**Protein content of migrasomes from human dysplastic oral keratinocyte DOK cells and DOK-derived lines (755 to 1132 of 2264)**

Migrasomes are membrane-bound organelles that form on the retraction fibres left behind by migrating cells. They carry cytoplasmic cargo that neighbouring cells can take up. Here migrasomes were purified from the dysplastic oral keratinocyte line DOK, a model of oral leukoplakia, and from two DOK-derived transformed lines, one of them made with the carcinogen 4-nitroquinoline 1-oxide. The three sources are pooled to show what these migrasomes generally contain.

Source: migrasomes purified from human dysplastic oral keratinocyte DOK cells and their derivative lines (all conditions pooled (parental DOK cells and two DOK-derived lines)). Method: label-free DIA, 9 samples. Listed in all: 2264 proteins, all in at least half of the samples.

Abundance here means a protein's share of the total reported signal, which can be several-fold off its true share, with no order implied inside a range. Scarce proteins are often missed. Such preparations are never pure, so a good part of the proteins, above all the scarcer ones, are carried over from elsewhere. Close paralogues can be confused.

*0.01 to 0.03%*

| Symbol | Protein name | Known location |
| --- | --- | --- |
| AARS1 | Alanine--tRNA ligase, cytoplasmic | cytoplasm and nucleus |
| ABCG2 | Broad substrate specificity ATP-binding cassette transporter ABCG2 | cell membrane and apical cell membrane |
| ABI1 | Abl interactor 1 | cytoplasm and nucleus |
| ACAT1 | Acetyl-CoA acetyltransferase, mitochondrial | mitochondrion |
| ACOT9 | Acyl-coenzyme A thioesterase 9, mitochondrial | mitochondrion |
| AGPS | Alkyldihydroxyacetonephosphate synthase, peroxisomal | peroxisome |
| AIFM1 | Apoptosis-inducing factor 1, mitochondrial | mitochondrion and cytoplasm |
| AKR1C1 | Aldo-keto reductase family 1 member C1 | cytoplasm and cytosol |
| ALCAM | CD166 antigen | cell membrane and cell projection |
| ALDH7A1 | Alpha-aminoadipic semialdehyde dehydrogenase | cytoplasm and cytosol |
| ANLN | Anillin | nucleus and cytoplasm |
| AP2A1 | AP-2 complex subunit alpha-1 | cell membrane and membrane |
| APRT | Adenine phosphoribosyltransferase | cytoplasm |
| ARL8B | ADP-ribosylation factor-like protein 8B | late endosome membrane and lysosome |
| ARPC1B | Actin-related protein 2/3 complex subunit 1B | cytoplasm and cytoskeleton |
| ARRDC1 | Arrestin domain-containing protein 1 | cell membrane |
| ASS1 | Argininosuccinate synthase | cytoplasm and cytosol |
| ATIC | Bifunctional purine biosynthesis protein ATIC | cytoplasm and cytosol |
| ATP2B1 | Plasma membrane calcium-transporting ATPase 1 | cell membrane and basolateral cell membrane |
| ATP6V0A1 | V-type proton ATPase 116 kDa subunit a 1 | cytoplasmic vesicle and clathrin-coated vesicle membrane |
| ATP6V0D1 | V-type proton ATPase subunit d 1 | membrane and lysosome |
| ATP6V1A | V-type proton ATPase catalytic subunit A | cytoplasm and cytosol |
| CAND1 | Cullin-associated NEDD8-dissociated protein 1 | cytoplasm and nucleus |
| CAPG | Macrophage-capping protein | nucleus and cytoplasm |
| CAVIN1 | Caveolae-associated protein 1 | membrane and caveola |
| CBR1 | Carbonyl reductase [NADPH] 1 | cytoplasm |
| CCDC47 | PAT complex subunit CCDC47 | endoplasmic reticulum and rough endoplasmic reticulum membrane |
| CD58 | Lymphocyte function-associated antigen 3 | cell membrane |
| CD81 | CD81 antigen | cell membrane and basolateral cell membrane |
| CDH1 | Cadherin-1 | cell junction and adherens junction |
| CHMP6 | Charged multivesicular body protein 6 | endomembrane system and endosome membrane |
| CISD2 | CDGSH iron-sulfur domain-containing protein 2 | endoplasmic reticulum and mitochondrion |
| CLPP | ATP-dependent Clp protease proteolytic subunit, mitochondrial | mitochondrion |
| CLPTM1 | Putative lipid scramblase CLPTM1 | membrane |
| CMPK1 | UMP-CMP kinase | nucleus and cytoplasm |
| COA3 | Cytochrome c oxidase assembly factor 3 homolog, mitochondrial | mitochondrion |
| COLGALT1 | Procollagen galactosyltransferase 1 | endoplasmic reticulum |
| COPA | Coatomer subunit alpha | cytoplasm and Golgi |
| COPB1 | Coatomer subunit beta | cytoplasm and Golgi |
| COPB2 | Coatomer subunit beta' | cytoplasm and cytosol |
| CPNE1 | Copine-1 | nucleus and cytoplasm |
| CPOX | Oxygen-dependent coproporphyrinogen-III oxidase, mitochondrial | mitochondrion |
| CPT1A | Carnitine O-palmitoyltransferase 1, liver isoform | mitochondrion |
| CPT2 | Carnitine O-palmitoyltransferase 2, mitochondrial | mitochondrion |
| CTSB | Cathepsin B | lysosome and melanosome |
| CTSH | Pro-cathepsin H | lysosome |
| CYRIB | CYFIP-related Rac1 interactor B | membrane and mitochondrion |
| DAP3 | Small ribosomal subunit protein mS29 | mitochondrion |
| DARS1 | Aspartate--tRNA ligase, cytoplasmic | cytoplasm and cytosol |
| DBI | Acyl-CoA-binding protein | endoplasmic reticulum and Golgi |
| DCD | Dermcidin | secreted and membrane |
| DDT | D-dopachrome decarboxylase | cytoplasm |
| DDX6 | Probable ATP-dependent RNA helicase DDX6 | cytoplasm and p-body |
| DHX30 | ATP-dependent RNA helicase DHX30 | cytoplasm and mitochondrion |
| DIP2B | Disco-interacting protein 2 homolog B | cell projection and dendrite |
| DNAJA1 | DnaJ homolog subfamily A member 1 | membrane and cytoplasm |
| DTYMK | Thymidylate kinase |  |
| DUT | Deoxyuridine 5'-triphosphate nucleotidohydrolase, mitochondrial | nucleus and mitochondrion |
| DYNC1I2 | Cytoplasmic dynein 1 intermediate chain 2 | cytoplasm and cytoskeleton |
| DYNLL1 | Dynein light chain 1, cytoplasmic | cytoplasm and cytoskeleton |
| ECI2 | Enoyl-CoA delta isomerase 2 | mitochondrion and peroxisome |
| EIF3E | Eukaryotic translation initiation factor 3 subunit E | cytoplasm and nucleus |
| EMC1 | ER membrane protein complex subunit 1 | endoplasmic reticulum |
| EMC6 | ER membrane protein complex subunit 6 | endoplasmic reticulum |
| EPB41L1 | Band 4.1-like protein 1 | cytoplasm and cytoskeleton |
| EPCAM | Epithelial cell adhesion molecule | lateral cell membrane and cell junction |
| EPHB2 | Ephrin type-B receptor 2 | cell membrane and cell projection |
| EPHX1 | Epoxide hydrolase 1 | microsome membrane and endoplasmic reticulum |
| EPS15 | Epidermal growth factor receptor substrate 15 | cytoplasm and cell membrane |
| ERGIC1 | Endoplasmic reticulum-Golgi intermediate compartment protein 1 | endoplasmic reticulum and Golgi |
| ERGIC3 | Endoplasmic reticulum-Golgi intermediate compartment protein 3 | endoplasmic reticulum and Golgi |
| FAM162A | Protein FAM162A | mitochondrion |
| FDPS | Farnesyl pyrophosphate synthase | cytoplasm |
| FKBP4 | Peptidyl-prolyl cis-trans isomerase FKBP4 | cytoplasm and cytosol |
| FKBP9 | Peptidyl-prolyl cis-trans isomerase FKBP9 | endoplasmic reticulum |
| GALNT2 | Polypeptide N-acetylgalactosaminyltransferase 2 | Golgi and secreted |
| GALNT3 | Polypeptide N-acetylgalactosaminyltransferase 3 | Golgi |
| GFM1 | Elongation factor G, mitochondrial | mitochondrion |
| GFPT1 | Glutamine--fructose-6-phosphate aminotransferase [isomerizing] 1 |  |
| GLRX3 | Glutaredoxin-3 | cytoplasm and cytosol |
| GPRC5A | Retinoic acid-induced protein 3 | cell membrane and cytoplasmic vesicle membrane |
| H1-5 | Histone H1.5 | nucleus and chromosome |
| HK1 | Hexokinase-1 | mitochondrion and cytoplasm |
| HNRNPA1 | Heterogeneous nuclear ribonucleoprotein A1 | nucleus and cytoplasm |
| HTATIP2 | Protein HTATIP2 | cytoplasm |
| IDH2 | Isocitrate dehydrogenase [NADP], mitochondrial | mitochondrion |
| IGSF3 | Immunoglobulin superfamily member 3 | membrane |
| IPO5 | Importin-5 | cytoplasm and nucleus |
| IPO7 | Importin-7 | cytoplasm and nucleus |
| ITGB3 | Integrin beta-3 | cell membrane and cell projection |
| JAK1 | Tyrosine-protein kinase JAK1 | endomembrane system |
| KIF4A | Chromosome-associated kinesin KIF4A | nucleus and cytoplasm |
| KPNA2 | Importin subunit alpha-1 | cytoplasm and nucleus |
| KPNA3 | Importin subunit alpha-4 | cytoplasm and nucleus |
| LAP3 | Cytosol aminopeptidase | cytoplasm |
| LARS2 | Leucine--tRNA ligase, mitochondrial | mitochondrion |
| LCLAT1 | Lysocardiolipin acyltransferase 1 | endoplasmic reticulum |
| LGALS3 | Galectin-3 | cytoplasm and nucleus |
| LIMA1 | LIM domain and actin-binding protein 1 | cytoplasm and cell junction |
| LMAN1 | Protein ERGIC-53 | endoplasmic reticulum and Golgi |
| LMF2 | Lipase maturation factor 2 | endoplasmic reticulum |
| LMNA | Prelamin-A/C | nucleus and nucleoplasm |
| LRPAP1 | Alpha-2-macroglobulin receptor-associated protein | rough endoplasmic reticulum lumen and endoplasmic reticulum |
| LRRC8A | Volume-regulated anion channel subunit LRRC8A | cell membrane and lysosome |
| LYPLA1 | Acyl-protein thioesterase 1 | cytoplasm and cell membrane |
| M6PR | Cation-dependent mannose-6-phosphate receptor | lysosome |
| MAGT1 | Dolichyl-diphosphooligosaccharide--protein glycosyltransferase subunit MAGT1 | cell membrane and endoplasmic reticulum |
| MANF | Mesencephalic astrocyte-derived neurotrophic factor | secreted and endoplasmic reticulum |
| MAT2A | S-adenosylmethionine synthase isoform type-2 |  |
| ME2 | NAD-dependent malic enzyme, mitochondrial | mitochondrion |
| MEP1A | Meprin A subunit alpha | membrane |
| MICAL3 | [F-actin]-monooxygenase MICAL3 | cytoplasm and cell cortex |
| MMP14 | Matrix metalloproteinase-14 | cell membrane and melanosome |
| MPZL1 | Myelin protein zero-like protein 1 | membrane |
| MPZL2 | Myelin protein zero-like protein 2 | membrane |
| MRPL11 | Large ribosomal subunit protein uL11m | mitochondrion |
| MRPL13 | Large ribosomal subunit protein uL13m | mitochondrion |
| MRPL17 | Large ribosomal subunit protein bL17m | mitochondrion |
| MRPL20 | Large ribosomal subunit protein bL20m | mitochondrion |
| MRPL9 | Large ribosomal subunit protein bL9m | mitochondrion |
| MRPS2 | Small ribosomal subunit protein uS2m | mitochondrion |
| MRPS23 | Small ribosomal subunit protein mS23 | mitochondrion |
| MRPS27 | Small ribosomal subunit protein mS27 | cytoplasm and mitochondrion |
| MRPS34 | Small ribosomal subunit protein mS34 | mitochondrion |
| MTHFD2 | Bifunctional methylenetetrahydrofolate dehydrogenase/cyclohydrolase, mitochondrial | mitochondrion |
| MYADM | Myeloid-associated differentiation marker | membrane |
| NAMPT | Nicotinamide phosphoribosyltransferase | nucleus and cytoplasm |
| NCKAP1 | Nck-associated protein 1 | cell membrane and cell projection |
| NCL | Nucleolin | nucleus and nucleolus |
| NDRG3 | Protein NDRG3 |  |
| NDUFA4 | Cytochrome c oxidase subunit NDUFA4 | mitochondrion |
| NDUFB1 | NADH dehydrogenase [ubiquinone] 1 beta subcomplex subunit 1 | mitochondrion |
| NDUFB6 | NADH dehydrogenase [ubiquinone] 1 beta subcomplex subunit 6 | mitochondrion |
| NDUFB8 | NADH dehydrogenase [ubiquinone] 1 beta subcomplex subunit 8, mitochondrial | mitochondrion |
| NDUFB9 | NADH dehydrogenase [ubiquinone] 1 beta subcomplex subunit 9 | mitochondrion |
| NDUFC2 | NADH dehydrogenase [ubiquinone] 1 subunit C2 | mitochondrion |
| NDUFS8 | NADH dehydrogenase [ubiquinone] iron-sulfur protein 8, mitochondrial | mitochondrion |
| NIPSNAP2 | Protein NipSnap homolog 2 | mitochondrion |
| NNT | NAD(P) transhydrogenase, mitochondrial | mitochondrion |
| NOMO3/NOMO2 | BOS complex subunit NOMO3 | endoplasmic reticulum |
| NPM1 | Nucleophosmin | nucleus and nucleolus |
| NRDC | Nardilysin | mitochondrion and cell projection |
| NUDC | Nuclear migration protein nudC | cytoplasm and cytoskeleton |
| OCIAD1 | OCIA domain-containing protein 1 | endosome |
| OCIAD2 | OCIA domain-containing protein 2 | endosome and mitochondrion |
| OSTC | Oligosaccharyltransferase complex subunit OSTC | endoplasmic reticulum and membrane |
| OTUB1 | Ubiquitin thioesterase OTUB1 | cytoplasm |
| OXA1L | Mitochondrial inner membrane protein OXA1L | mitochondrion |
| OXSR1 | Serine/threonine-protein kinase OSR1 | cytoplasm |
| P4HA1 | Prolyl 4-hydroxylase subunit alpha-1 | endoplasmic reticulum |
| P4HA2 | Prolyl 4-hydroxylase subunit alpha-2 | endoplasmic reticulum |
| PABPC1 | Polyadenylate-binding protein 1 | cytoplasm and stress granule |
| PABPC4 | Polyadenylate-binding protein 4 | cytoplasm |
| PAFAH1B2 | Platelet-activating factor acetylhydrolase IB subunit alpha2 | cytoplasm |
| PAICS | Bifunctional phosphoribosylaminoimidazole carboxylase/phosphoribosylaminoimidazole succinocarboxamide synthetase |  |
| PAK2 | Serine/threonine-protein kinase PAK 2 | cytoplasm and nucleus |
| PDZK1 | Na(+)/H(+) exchange regulatory cofactor NHE-RF3 | membrane and cell membrane |
| PEBP1 | Phosphatidylethanolamine-binding protein 1 | cytoplasm |
| PFKFB2 | 6-phosphofructo-2-kinase/fructose-2,6-bisphosphatase 2 |  |
| PFKL | ATP-dependent 6-phosphofructokinase, liver type | cytoplasm |
| PGAM5 | Serine/threonine-protein phosphatase PGAM5, mitochondrial | mitochondrion |
| PHLDA2 | Pleckstrin homology-like domain family A member 2 | cytoplasm and membrane |
| PKP2 | Plakophilin-2 | nucleus and cell junction |
| PLOD1 | Procollagen-lysine,2-oxoglutarate 5-dioxygenase 1 | rough endoplasmic reticulum membrane |
| PNP | Purine nucleoside phosphorylase | cytoplasm |
| PODXL | Podocalyxin | apical cell membrane and cell projection |
| POFUT1 | GDP-fucose protein O-fucosyltransferase 1 | endoplasmic reticulum |
| PPA2 | Inorganic pyrophosphatase 2, mitochondrial | mitochondrion |
| PPP1CB | Serine/threonine-protein phosphatase PP1-beta catalytic subunit | cytoplasm and nucleus |
| PRMT1 | Protein arginine N-methyltransferase 1 | nucleus and nucleoplasm |
| PSAP | Prosaposin | lysosome and secreted |
| PSMA2 | Proteasome subunit alpha type-2 | cytoplasm and nucleus |
| PSMB2 | Proteasome subunit beta type-2 | cytoplasm and nucleus |
| PSMB4 | Proteasome subunit beta type-4 | cytoplasm and nucleus |
| PSMB5 | Proteasome subunit beta type-5 | cytoplasm and nucleus |
| PSMB7 | Proteasome subunit beta type-7 | cytoplasm and nucleus |
| PSMC1 | 26S proteasome regulatory subunit 4 | cytoplasm and nucleus |
| PSMD11 | 26S proteasome non-ATPase regulatory subunit 11 | nucleus and cytoplasm |
| PTPN11 | Tyrosine-protein phosphatase non-receptor type 11 | cytoplasm and nucleus |
| PYGB | Glycogen phosphorylase, brain form |  |
| RAB18 | Ras-related protein Rab-18 | endoplasmic reticulum and Golgi |
| RAB25 | Ras-related protein Rab-25 | cell membrane and cytoplasmic vesicle |
| RAB31 | Ras-related protein Rab-31 | Golgi and early endosome |
| RAB8A | Ras-related protein Rab-8A | cell membrane and Golgi |
| RCN2 | Reticulocalbin-2 | endoplasmic reticulum |
| REEP5 | Receptor expression-enhancing protein 5 | endoplasmic reticulum and sarcoplasmic reticulum membrane |
| RELA | Transcription factor p65 | nucleus and cytoplasm |
| RNH1 | Ribonuclease inhibitor | cytoplasm and nucleus |
| ROMO1 | Reactive oxygen species modulator 1 | mitochondrion |
| RPL10 | Large ribosomal subunit protein uL16 | cytoplasm |
| RPL11 | Large ribosomal subunit protein uL5 | nucleus and nucleolus |
| RPL12 | Large ribosomal subunit protein uL11 | cytoplasm |
| RPL18 | Large ribosomal subunit protein eL18 | cytoplasm and cytosol |
| RPL22 | Large ribosomal subunit protein eL22 | cytoplasm |
| RPL23 | Large ribosomal subunit protein uL14 | cytoplasm |
| RPL7 | Large ribosomal subunit protein uL30 | cytoplasm |
| RPL7A | Large ribosomal subunit protein eL8 | cytoplasm |
| RPLP0 | Large ribosomal subunit protein uL10 | nucleus and cytoplasm |
| RPS24 | Small ribosomal subunit protein eS24 | cytoplasm and nucleus |
| RPS3 | Small ribosomal subunit protein uS3 | cytoplasm and nucleus |
| RUVBL1 | RuvB-like 1 | nucleus and nucleoplasm |
| RUVBL2 | RuvB-like 2 | nucleus and nucleoplasm |
| S100A13 | Protein S100-A13 | cytoplasm and secreted |
| SAMM50 | Sorting and assembly machinery component 50 homolog | mitochondrion and cytoplasm |
| SCARB2 | Lysosome membrane protein 2 | lysosome |
| SDF2L1 | Stromal cell-derived factor 2-like protein 1 | endoplasmic reticulum |
| SDHB | Succinate dehydrogenase [ubiquinone] iron-sulfur subunit, mitochondrial | mitochondrion |
| SELENOT | Thioredoxin reductase-like selenoprotein T | endoplasmic reticulum |
| SEPTIN8 | Septin-8 | cytoplasm and cytoskeleton |
| SEPTIN9 | Septin-9 | cytoplasm and cytoskeleton |
| SERPINB1 | Leukocyte elastase inhibitor | secreted and cytoplasm |
| SETSIP/SET | Protein SETSIP | cytoplasm and nucleus |
| SF3B3 | Splicing factor 3B subunit 3 | nucleus |
| SFPQ | Splicing factor, proline- and glutamine-rich | nucleus and cytoplasm |
| SH3BGRL3 | SH3 domain-binding glutamic acid-rich-like protein 3 | cytoplasm and cytosol |
| SLC25A10 | Mitochondrial dicarboxylate carrier | mitochondrion |
| SLC38A1 | Sodium-coupled neutral amino acid symporter 1 | cell membrane |
| SLC39A14 | Metal cation symporter ZIP14 | cell membrane and apical cell membrane |
| SLC6A9 | Sodium- and chloride-dependent glycine transporter 1 | cell membrane |
| SLK | STE20-like serine/threonine-protein kinase | cytoplasm |
| SPCS2 | Signal peptidase complex subunit 2 | endoplasmic reticulum |
| SPP2 | Secreted phosphoprotein 24 | secreted |
| SPTBN1 | Spectrin beta chain, non-erythrocytic 1 | cytoplasm and cytoskeleton |
| SPTLC1 | Serine palmitoyltransferase 1 | endoplasmic reticulum |
| ST13 | Hsc70-interacting protein | cytoplasm |
| STX4 | Syntaxin-4 | cell membrane and cell projection |
| STXBP2 | Syntaxin-binding protein 2 |  |
| STXBP3 | Syntaxin-binding protein 3 | cytoplasm and cytosol |
| SUCLG1 | Succinate--CoA ligase [ADP/GDP-forming] subunit alpha, mitochondrial | mitochondrion |
| SUN1 | SUN domain-containing protein 1 | nucleus |
| SWAP70 | Switch-associated protein 70 | cytoplasm and cell membrane |
| SYNCRIP | Heterogeneous nuclear ribonucleoprotein Q | cytoplasm and microsome |
| TACO1 | Translational activator of cytochrome c oxidase 1 | mitochondrion |
| TALDO1 | Transaldolase | nucleus and cytoplasm |
| TAX1BP3 | Tax1-binding protein 3 | cytoplasm and nucleus |
| TBRG4 | FAST kinase domain-containing protein 4 | mitochondrion |
| TFB2M | Dimethyladenosine transferase 2, mitochondrial | mitochondrion |
| TFG | Protein TFG | endoplasmic reticulum |
| THBS1 | Thrombospondin-1 | secreted and cell surface |
| THEM6 | Protein THEM6 | secreted |
| TIMM44 | Mitochondrial import inner membrane translocase subunit TIM44 | mitochondrion |
| TMBIM1 | Protein lifeguard 3 | membrane and lysosome |
| TMED4 | Transmembrane emp24 domain-containing protein 4 | endoplasmic reticulum |
| TMED5 | Transmembrane emp24 domain-containing protein 5 | endoplasmic reticulum and Golgi |
| TPM2 | Tropomyosin beta chain | cytoplasm and cytoskeleton |
| TPP2 | Tripeptidyl-peptidase 2 | cytoplasm and nucleus |
| TSFM | Elongation factor Ts, mitochondrial | mitochondrion |
| TSPAN15 | Tetraspanin-15 | cell membrane and late endosome membrane |
| UBE2N | Ubiquitin-conjugating enzyme E2 N | nucleus and cytoplasm |
| VANGL1 | Vang-like protein 1 | cell membrane |
| VAPA | Vesicle-associated membrane protein-associated protein A | endoplasmic reticulum and cell membrane |
| VASP | Vasodilator-stimulated phosphoprotein | cytoplasm and cytoskeleton |
| VAT1 | Synaptic vesicle membrane protein VAT-1 homolog | cytoplasm and mitochondrion |
| WASF2 | Actin-binding protein WASF2 | cytoplasm and cytoskeleton |
| YARS2 | Tyrosine--tRNA ligase, mitochondrial | mitochondrion |
| ZDHHC5 | Palmitoyltransferase ZDHHC5 | cell membrane and synapse |

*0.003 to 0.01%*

| Gene | Name | Known location |
| --- | --- | --- |
| ABCC1 | Multidrug resistance-associated protein 1 | cell membrane and basolateral cell membrane |
| ABCD3 | ATP-binding cassette sub-family D member 3 | peroxisome |
| ACAA1 | 3-ketoacyl-CoA thiolase, peroxisomal | peroxisome |
| ACOT7 | Cytosolic acyl coenzyme A thioester hydrolase | cytoplasm and cytosol |
| ACP1 | Low molecular weight phosphotyrosine protein phosphatase | cytoplasm |
| ADK | Adenosine kinase | nucleus and cytoplasm |
| AGK | Acylglycerol kinase, mitochondrial | mitochondrion |
| AIFM2 | Ferroptosis suppressor protein 1 | lipid droplet and cell membrane |
| ANO6 | Anoctamin-6 | cell membrane |
| APEH | Acylamino-acid-releasing enzyme | cytoplasm |
| APOO | MICOS complex subunit MIC26 | mitochondrion and secreted |
| ARPC1A | Actin-related protein 2/3 complex subunit 1A | cytoplasm and cytoskeleton |
| ASAH1 | Acid ceramidase | lysosome and secreted |
| ATP6V1B2 | V-type proton ATPase subunit B, brain isoform | apical cell membrane and melanosome |
| CACYBP | Calcyclin-binding protein | nucleus and cytoplasm |
| CDH3 | Cadherin-3 | cell membrane |
| CERS2 | Ceramide synthase 2 | endoplasmic reticulum |
| CHMP3 | Charged multivesicular body protein 3 | cytoplasm and cytosol |
| CNPY3 | Protein canopy homolog 3 | endoplasmic reticulum |
| CORO1B | Coronin-1B | cytoplasm and cytoskeleton |
| CTSZ | Cathepsin Z | lysosome |
| DPM1 | Dolichol-phosphate mannosyltransferase subunit 1 | endoplasmic reticulum |
| DPP3 | Dipeptidyl peptidase 3 | cytoplasm and cytosol |
| EIF3A | Eukaryotic translation initiation factor 3 subunit A | cytoplasm |
| EIF4G1 | Eukaryotic translation initiation factor 4 gamma 1 | cytoplasm and nucleus |
| EIF5 | Eukaryotic translation initiation factor 5 | cytoplasm |
| EIF6 | Eukaryotic translation initiation factor 6 | cytoplasm and nucleus |
| ETHE1 | Persulfide dioxygenase ETHE1, mitochondrial | cytoplasm and nucleus |
| F10 | Coagulation factor X | secreted |
| FAM136A | Protein FAM136A |  |
| FLOT1 | Flotillin-1 | cell membrane and endosome |
| GATD3 | Glutamine amidotransferase-like class 1 domain-containing protein 3, mitochondrial | mitochondrion |
| GLOD4 | Glyoxalase domain-containing protein 4 | mitochondrion |
| GPAA1 | GPI-anchor transamidase component GPAA1 | endoplasmic reticulum |
| GSS | Glutathione synthetase |  |
| HACD3 | Very-long-chain (3R)-3-hydroxyacyl-CoA dehydratase 3 | endoplasmic reticulum |
| HDHD5 | Haloacid dehalogenase-like hydrolase domain-containing 5 |  |
| HINT1 | Adenosine 5'-monophosphoramidase HINT1 | cytoplasm and nucleus |
| HNRNPK | Heterogeneous nuclear ribonucleoprotein K | cytoplasm and nucleus |
| HRAS | GTPase HRas | cell membrane and Golgi |
| HSD17B12 | Very-long-chain 3-oxoacyl-CoA reductase | endoplasmic reticulum |
| IDH3B | Isocitrate dehydrogenase [NAD] subunit beta, mitochondrial | mitochondrion |
| ILF2 | Interleukin enhancer-binding factor 2 | nucleus and nucleolus |
| ILK | Scaffold protein ILK | cell junction and focal adhesion |
| IMPDH2 | Inosine-5'-monophosphate dehydrogenase 2 | cytoplasm and nucleus |
| IRF6 | Interferon regulatory factor 6 | nucleus and cytoplasm |
| IST1 | IST1 homolog | cytoplasmic vesicle and cytoplasm |
| IVD | Isovaleryl-CoA dehydrogenase, mitochondrial | mitochondrion |
| LIN7C | Protein lin-7 homolog C | cell membrane and basolateral cell membrane |
| LSR | Lipolysis-stimulated lipoprotein receptor | cell membrane and cell junction |
| MAIP1 | m-AAA protease-interacting protein 1, mitochondrial | mitochondrion |
| MAPRE1 | Microtubule-associated protein RP/EB family member 1 | cytoplasm and cytoskeleton |
| MCCC2 | Methylcrotonoyl-CoA carboxylase beta chain, mitochondrial | mitochondrion |
| MIPEP | Mitochondrial intermediate peptidase | mitochondrion |
| MRPL1 | Large ribosomal subunit protein uL1m | mitochondrion |
| MRPL14 | Large ribosomal subunit protein uL14m | mitochondrion |
| MRPL24 | Large ribosomal subunit protein uL24m | mitochondrion |
| MRPL27 | Large ribosomal subunit protein bL27m | mitochondrion |
| MRPL3 | Large ribosomal subunit protein uL3m | mitochondrion |
| MRPL4 | Large ribosomal subunit protein uL4m | mitochondrion |
| MRPL44 | Large ribosomal subunit protein mL44 | mitochondrion |
| MRPL47 | Large ribosomal subunit protein uL29m | mitochondrion |
| MRPS35 | Small ribosomal subunit protein mS35 | mitochondrion |
| MRRF | Ribosome-recycling factor, mitochondrial | mitochondrion |
| MTHFD1L | Monofunctional C1-tetrahydrofolate synthase, mitochondrial | mitochondrion |
| MTPN | Myotrophin | cytoplasm and nucleus |
| MYO6 | Unconventional myosin-VI | Golgi and nucleus |
| NCLN | BOS complex subunit NCLN | endoplasmic reticulum |
| NDUFA10 | NADH dehydrogenase [ubiquinone] 1 alpha subcomplex subunit 10, mitochondrial | mitochondrion |
| NDUFA2 | NADH dehydrogenase [ubiquinone] 1 alpha subcomplex subunit 2 | mitochondrion |
| NDUFS6 | NADH dehydrogenase [ubiquinone] iron-sulfur protein 6, mitochondrial | mitochondrion |
| NFS1 | Cysteine desulfurase | mitochondrion and cytoplasm |
| NHERF1 | Na(+)/H(+) exchange regulatory cofactor NHE-RF1 | cytoplasm and apical cell membrane |
| NIT2 | Omega-amidase NIT2 | cytoplasm |
| OS9 | Protein OS-9 | endoplasmic reticulum |
| PANX1 | Pannexin-1 | cell membrane and endoplasmic reticulum |
| PARVA | Alpha-parvin | cell junction and focal adhesion |
| PCK2 | Phosphoenolpyruvate carboxykinase [GTP], mitochondrial | mitochondrion |
| PFDN1 | Prefoldin subunit 1 |  |
| PLOD3 | Multifunctional procollagen lysine hydroxylase and glycosyltransferase LH3 | rough endoplasmic reticulum and endoplasmic reticulum |
| PMPCA | Mitochondrial-processing peptidase subunit alpha | mitochondrion |
| POLDIP2 | Polymerase delta-interacting protein 2 | mitochondrion and nucleus |
| PPP1R13L | RelA-associated inhibitor | cytoplasm and nucleus |
| PRMT5 | Protein arginine N-methyltransferase 5 | cytoplasm and nucleus |
| PSMB3 | Proteasome subunit beta type-3 | cytoplasm and nucleus |
| PTCD3 | Small ribosomal subunit protein mS39 | mitochondrion |
| PTMA | Prothymosin alpha | nucleus |
| PYCR2 | Pyrroline-5-carboxylate reductase 2 | cytoplasm and mitochondrion |
| QARS1 | Glutamine--tRNA ligase | cytoplasm and cytosol |
| RER1 | Protein RER1 | Golgi |
| RHOB | Rho-related GTP-binding protein RhoB | late endosome membrane and cell membrane |
| RHOG | Rho-related GTP-binding protein RhoG | cell membrane |
| RMDN1 | Regulator of microtubule dynamics protein 1 | cytoplasm and cytoskeleton |
| RPL10A | Large ribosomal subunit protein uL1 | cytoplasm |
| RPL21 | Large ribosomal subunit protein eL21 | cytoplasm and cytosol |
| RPL23A | Large ribosomal subunit protein uL23 | cytoplasm and nucleus |
| RPL26/RPL26L1 | Large ribosomal subunit protein uL24 | cytoplasm |
| RPL31 | Large ribosomal subunit protein eL31 | cytoplasm |
| RPL5 | Large ribosomal subunit protein uL18 | cytoplasm and nucleus |
| RPS12 | Small ribosomal subunit protein eS12 | cytoplasm and nucleus |
| RPS27 | Small ribosomal subunit protein eS27 | cytoplasm and nucleus |
| SEPTIN11 | Septin-11 | cytoplasm and cytoskeleton |
| SLC12A2 | Solute carrier family 12 member 2 | basolateral cell membrane |
| SLC9A1 | Sodium/hydrogen exchanger 1 | cell membrane and basolateral cell membrane |
| SMC2 | Structural maintenance of chromosomes protein 2 | nucleus and cytoplasm |
| SRPRB | Signal recognition particle receptor subunit beta | endoplasmic reticulum |
| STAT1 | Signal transducer and activator of transcription 1-alpha/beta | cytoplasm and nucleus |
| STK26 | Serine/threonine-protein kinase 26 | cytoplasm and Golgi |
| STT3B | Dolichyl-diphosphooligosaccharide--protein glycosyltransferase subunit STT3B | endoplasmic reticulum |
| TAGLN | Transgelin | cytoplasm |
| TGFBI | Transforming growth factor-beta-induced protein ig-h3 | secreted and extracellular space |
| TIMM13 | Mitochondrial import inner membrane translocase subunit Tim13 | mitochondrion |
| TMED7 | Transmembrane emp24 domain-containing protein 7 | endoplasmic reticulum and Golgi |
| TMTC3 | Protein O-mannosyl-transferase TMTC3 | membrane and endoplasmic reticulum |
| TOLLIP | Toll-interacting protein | cytoplasm and endosome |
| TOMM22 | Mitochondrial import receptor subunit TOM22 homolog | mitochondrion |
| TRMT10C | tRNA methyltransferase 10 homolog C | mitochondrion |
| TSPAN6 | Tetraspanin-6 | membrane |
| VARS1 | Valine--tRNA ligase |  |
| VSNL1 | Visinin-like protein 1 |  |
| WDR77 | Methylosome protein WDR77 | nucleus and cytoplasm |
| XPO1 | Exportin-1 | cytoplasm and nucleus |